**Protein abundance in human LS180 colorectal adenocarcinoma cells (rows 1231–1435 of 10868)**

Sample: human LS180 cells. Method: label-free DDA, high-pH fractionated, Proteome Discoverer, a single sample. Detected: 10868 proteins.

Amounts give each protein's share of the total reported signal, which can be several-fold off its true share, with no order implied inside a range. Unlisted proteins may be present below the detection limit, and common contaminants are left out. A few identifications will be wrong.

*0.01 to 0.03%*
- Alanine--tRNA ligase, mitochondrial (AARS2)
- Peroxisomal acyl-coenzyme A oxidase 1 (ACOX1)
- Long-chain-fatty-acid--CoA ligase 1 (ACSL1)
- Gamma-adducin (ADD3)
- Adenosine kinase (ADK)
- Adenylosuccinate lyase (ADSL)
- Protein ELYS (AHCTF1)
- AH receptor-interacting protein (AIP)
- A-kinase anchor protein 1, mitochondrial (AKAP1)
- Aldehyde dehydrogenase family 16 member A1 (ALDH16A1)
- Delta-1-pyrroline-5-carboxylate dehydrogenase, mitochondrial (ALDH4A1)
- ADP-ribosylation factor 3 (ARF3)
- Brefeldin A-inhibited guanine nucleotide-exchange protein 2 (ARFGEF2)
- Rho GTPase-activating protein 1 (ARHGAP1)
- ATPase family AAA domain-containing protein 3A (ATAD3A)
- Large proline-rich protein BAG6 (BAG6)
- 2-oxoisovalerate dehydrogenase subunit alpha, mitochondrial (BCKDHA)
- Ribosome biogenesis protein BOP1 (BOP1)
- Glutamine amidotransferase-like class 1 domain-containing protein 3B, mitochondrial (C21orf33)
- Calcium/calmodulin-dependent protein kinase type II subunit delta (CAMK2D)
- Calpain-2 catalytic subunit (CAPN2)
- F-actin-capping protein subunit alpha-2 (CAPZA2)
- F-actin-uncapping protein LRRC16A (CARMIL1)
- Choline dehydrogenase, mitochondrial (CHDH)
- CAP-Gly domain-containing linker protein 1 (CLIP1)
- ATP-dependent clpX-like chaperone, mitochondrial (CLPX)
- Clathrin light chain A (CLTA)
- N-acylneuraminate cytidylyltransferase (CMAS)
- UMP-CMP kinase (CMPK1)
- COP9 signalosome complex subunit 3 (COPS3)
- Cytochrome c oxidase subunit 5B, mitochondrial (COX5B)
- Casein kinase II subunit alpha' (CSNK2A2)
- Cleavage stimulation factor subunit 1 (CSTF1)
- Cleavage stimulation factor subunit 2 (CSTF2)
- Cullin-4A (CUL4A)
- Cytoplasmic FMR1-interacting protein 1 (CYFIP1)
- Small ribosomal subunit protein mS29 (DAP3)
- Drebrin-like protein (DBNL)
- Probable ATP-dependent RNA helicase DDX27 (DDX27)
- Probable ATP-dependent RNA helicase DDX47 (DDX47)
- Death-inducer obliterator 1 (DIDO1)
- DIS3-like exonuclease 2 (DIS3L2)
- Disks large homolog 1 (DLG1)
- DnaJ homolog subfamily C member 11 (DNAJC11)
- Cytoplasmic dynein 1 intermediate chain 2 (DYNC1I2)
- Cytoplasmic dynein 1 light intermediate chain 1 (DYNC1LI1)
- Dynein light chain 1, cytoplasmic (DYNLL1)
- EF-hand domain-containing protein D2 (EFHD2)
- Interferon-induced, double-stranded RNA-activated protein kinase (EIF2AK2)
- Eukaryotic translation initiation factor 2 subunit 3 (EIF2S3)
- Emerin (EMD)
- Epidermal growth factor receptor kinase substrate 8 (EPS8)
- Endoplasmic reticulum-Golgi intermediate compartment protein 1 (ERGIC1)
- Erlin-2 (ERLIN2)
- Extended synaptotagmin-2 (ESYT2)
- Protein FAM162A (FAM162A)
- Protein FAM83H (FAM83H)
- Peptidyl-prolyl cis-trans isomerase FKBP3 (FKBP3)
- Peptidyl-prolyl cis-trans isomerase FKBP5 (FKBP5)
- Ferritin heavy chain (FTH1)
- UDP-glucose 4-epimerase (GALE)
- Transcriptional repressor p66-alpha (GATAD2A)
- GRIP and coiled-coil domain-containing protein 2 (GCC2)
- Guanine deaminase (GDA)
- Gamma-glutamylcyclotransferase (GGCT)
- ARF GTPase-activating protein GIT1 (GIT1)
- Mannose-1-phosphate guanylyltransferase catalytic subunit beta (GMPPB)
- Guanine nucleotide-binding protein G(s) subunit alpha isoforms XLas (GNAS)
- Golgi integral membrane protein 4 (GOLIM4)
- Gephyrin (GPHN)
- Histone deacetylase 1 (HDAC1)
- Hepatocyte growth factor-regulated tyrosine kinase substrate (HGS)
- Hydroxymethylglutaryl-CoA synthase, mitochondrial (HMGCS2)
- Heterogeneous nuclear ribonucleoprotein L-like (HNRNPLL)
- Insulin-like growth factor 2 mRNA-binding protein 2 (IGF2BP2)
- 2-hydroxyacyl-CoA lyase 2 (ILVBL)
- Importin-9 (IPO9)
- Jupiter microtubule associated homolog 1 (JPT1)
- DNA/RNA-binding protein KIN17 (KIN)
- Lipoma-preferred partner (LPP)
- U6 snRNA-associated Sm-like protein LSm4 (LSM4)
- Lipolysis-stimulated lipoprotein receptor (LSR)
- Core histone macro-H2A.2 (MACROH2A2)
- Protein mago nashi homolog (MAGOH)
- Ensconsin (MAP7)
- Mitogen-activated protein kinase 1 (MAPK1)
- Methylcrotonoyl-CoA carboxylase subunit alpha, mitochondrial (MCCC1)
- Microsomal glutathione S-transferase 1 (MGST1)
- MMS19 nucleotide excision repair protein homolog (MMS19)
- Large ribosomal subunit protein bL19m (MRPL19)
- Large ribosomal subunit protein uL3m (MRPL3)
- Large ribosomal subunit protein mL37 (MRPL37)
- Large ribosomal subunit protein mL38 (MRPL38)
- Large ribosomal subunit protein uL4m (MRPL4)
- mRNA turnover protein 4 homolog (MRTO4)
- NAD(P)H-hydrate epimerase (NAXE)
- Nuclear cap-binding protein subunit 1 (NCBP1)
- Nuclear cap-binding protein subunit 3 (NCBP3)
- NADH dehydrogenase [ubiquinone] 1 alpha subcomplex subunit 9, mitochondrial (NDUFA9)
- NADH dehydrogenase [ubiquinone] iron-sulfur protein 3, mitochondrial (NDUFS3)
- Nucleolar complex protein 3 homolog (NOC3L)
- Nucleolar protein 6 (NOL6)
- Nuclear protein localization protein 4 homolog (NPLOC4)
- 5'-nucleotidase domain-containing protein 1 (NT5DC1)
- Nucleobindin-1 (NUCB1)
- Nucleobindin-2 (NUCB2)
- NudC domain-containing protein 1 (NUDCD1)
- Nuclear pore complex protein Nup107 (NUP107)
- Nuclear transport factor 2 (NUTF2)
- Nuclear RNA export factor 1 (NXF1)
- Ornithine aminotransferase, mitochondrial (OAT)
- OCIA domain-containing protein 2 (OCIAD2)
- tRNA N6-adenosine threonylcarbamoyltransferase (OSGEP)
- Serine/threonine-protein kinase OSR1 (OXSR1)
- RNA polymerase II-associated factor 1 homolog (PAF1)
- Protein polybromo-1 (PBRM1)
- Propionyl-CoA carboxylase alpha chain, mitochondrial (PCCA)
- 28 kDa heat- and acid-stable phosphoprotein (PDAP1)
- Programmed cell death protein 6 (PDCD6)
- Protein disulfide-isomerase A5 (PDIA5)
- Pescadillo homolog (PES1)
- 6-phosphogluconolactonase (PGLS)
- Glycerol-3-phosphate phosphatase (PGP)
- PRKCA-binding protein (PICK1)
- Pyridoxal phosphate homeostasis protein (PLPBP)
- Polymerase delta-interacting protein 3 (POLDIP3)
- DNA-directed RNA polymerase I subunit RPA1 (POLR1A)
- DNA-directed RNA polymerase, mitochondrial (POLRMT)
- Ribonucleases P/MRP protein subunit POP1 (POP1)
- Phosphopantothenate--cysteine ligase (PPCS)
- Peptidyl-prolyl cis-trans isomerase-like 1 (PPIL1)
- Serine/threonine-protein phosphatase PP1-alpha catalytic subunit (PPP1CA)
- Serine/threonine-protein phosphatase PP1-beta catalytic subunit (PPP1CB)
- Protein phosphatase 1 regulatory subunit 7 (PPP1R7)
- U4/U6 small nuclear ribonucleoprotein Prp4 (PRPF4)
- Small ribosomal subunit protein mS39 (PTCD3)
- Prostaglandin E synthase 2 (PTGES2)
- Prostaglandin reductase 1 (PTGR1)
- Pyrroline-5-carboxylate reductase 2 (PYCR2)
- Ras-related protein Rab-1A (RAB1A)
- Ras-related protein Rab-21 (RAB21)
- Rap1 GTPase-GDP dissociation stimulator 1 (RAP1GDS1)
- Ribonucleoprotein PTB-binding 1 (RAVER1)
- RNA-binding protein 10 (RBM10)
- RNA-binding protein 47 (RBM47)
- Retinol dehydrogenase 11 (RDH11)
- ATP-dependent DNA helicase Q1 (RECQL)
- Replication factor C subunit 4 (RFC4)
- Ribosomal protein eL22-like (RPL22L1)
- RNA polymerase-associated protein RTF1 homolog (RTF1)
- Protein S100-A10 (S100A10)
- Phosphatidylinositol-3-phosphatase SAC1 (SACM1L)
- Deoxynucleoside triphosphate triphosphohydrolase SAMHD1 (SAMHD1)
- Serine--tRNA ligase, mitochondrial (SARS2)
- Sec1 family domain-containing protein 1 (SCFD1)
- Succinate dehydrogenase [ubiquinone] iron-sulfur subunit, mitochondrial (SDHB)
- Translocation protein SEC63 homolog (SEC63)
- Septin-11 (SEPTIN11)
- Splicing factor 3A subunit 2 (SF3A2)
- Small glutamine-rich tetratricopeptide repeat-containing protein alpha (SGTA)
- Paired amphipathic helix protein Sin3a (SIN3A)
- S-phase kinase-associated protein 1 (SKP1)
- Mitochondrial dicarboxylate carrier (SLC25A10)
- Electrogenic aspartate/glutamate antiporter SLC25A13, mitochondrial (SLC25A13)
- Long-chain fatty acid transport protein 2 (SLC27A2)
- Small nuclear ribonucleoprotein G (SNRPG)
- Sorting nexin-1 (SNX1)
- Signal recognition particle subunit SRP54 (SRP54)
- Signal recognition particle 9 kDa protein (SRP9)
- Signal recognition particle receptor subunit alpha (SRPRA)
- Serine/arginine-rich splicing factor 11 (SRSF11)
- Serine/arginine-rich splicing factor 6 (SRSF6)
- E3 ubiquitin-protein ligase CHIP (STUB1)
- Syntaxin-binding protein 2 (STXBP2)
- TBC1 domain family member 4 (TBC1D4)
- Transducin beta-like protein 2 (TBL2)
- FAST kinase domain-containing protein 4 (TBRG4)
- THUMP domain-containing protein 1 (THUMPD1)
- Nucleolysin TIAR (TIAL1)
- Transmembrane 9 superfamily member 2 (TM9SF2)
- Transmembrane emp24 domain-containing protein 7 (TMED7)
- Transmembrane emp24 domain-containing protein 9 (TMED9)
- Transmembrane protein 43 (TMEM43)
- Tropomodulin-3 (TMOD3)
- Mitochondrial import receptor subunit TOM34 (TOMM34)
- Tripartite motif-containing protein 2 (TRIM2)
- E3 ubiquitin-protein ligase TRIP12 (TRIP12)
- Pre-rRNA-processing protein TSR1 homolog (TSR1)
- Ubiquitin-like modifier-activating enzyme 6 (UBA6)
- (E3-independent) E2 ubiquitin-conjugating enzyme (UBE2O)
- Ubiquitin carboxyl-terminal hydrolase isozyme L3 (UCHL3)
- Ubiquitin recognition factor in ER-associated degradation protein 1 (UFD1)
- E3 ubiquitin-protein ligase UHRF1 (UHRF1)
- Uridine 5'-monophosphate synthase (UMPS)
- Ubiquitin carboxyl-terminal hydrolase 24 (USP24)
- Small subunit processome component 20 homolog (UTP20)
- Vacuolar protein sorting-associated protein 29 (VPS29)
- Wings apart-like protein homolog (WAPL)
- WW domain-binding protein 11 (WBP11)
- Ribosome biogenesis protein WDR12 (WDR12)
- WD repeat-containing protein 3 (WDR3)
- pre-mRNA 3' end processing protein WDR33 (WDR33)
- Pre-mRNA-splicing factor SYF1 (XAB2)
- 3'-5' RNA helicase YTHDC2 (YTHDC2)
- Transcriptional repressor protein YY1 (YY1)